== Glc8 protein (NCU08859) in Neurospora crassa [V5ILS5] ==

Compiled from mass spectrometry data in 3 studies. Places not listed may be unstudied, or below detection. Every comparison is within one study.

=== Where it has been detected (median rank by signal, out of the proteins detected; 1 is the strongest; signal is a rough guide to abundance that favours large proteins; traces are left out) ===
• conidia — #1600 of 3600 (1 study)
• cultured cells — #2000 of 3200 (2 studies, 1900 to 2100)
• mycelium — #2200 of 3600 (1 study)